# Rattus norvegicus Coq10b Coenzyme Q-binding protein COQ10 homolog B, mitochondrial

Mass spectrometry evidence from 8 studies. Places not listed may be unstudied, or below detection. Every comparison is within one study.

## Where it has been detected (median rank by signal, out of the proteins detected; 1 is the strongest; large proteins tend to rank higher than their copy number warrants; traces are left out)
* kidney tubules | #1600 of 5900 (1 study)
* glomerulus | #2100 of 6200 (1 study)
* kidney | #2300 of 7300 (3 studies, 1900 to 2900)
* liver | #2000 of 4100 (1 study)
* heart | #3200 of 6500 (2 studies, 2900 to 3400)
* spinal cord | #3600 of 6900 (2 studies, 3100 to 4100)

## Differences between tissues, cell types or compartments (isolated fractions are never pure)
* Rattus norvegicus; tubules vs glomeruli, after ex vivo perifusion: 1.7x higher (n=3)